## Gpr50 (Melatonin-related receptor) in Mus musculus

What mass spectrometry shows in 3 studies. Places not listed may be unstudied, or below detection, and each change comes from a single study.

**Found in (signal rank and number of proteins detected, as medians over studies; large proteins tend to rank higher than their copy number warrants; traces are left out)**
visceral adipose tissue | rank 1900 of 8700 (1 study)
mini-oocytes | rank 2800 of 6000 (1 study)
gonadal white adipocytes | rank 3200 of 7600 (1 study)
subcutaneous adipose tissue | rank 4700 of 8700 (1 study)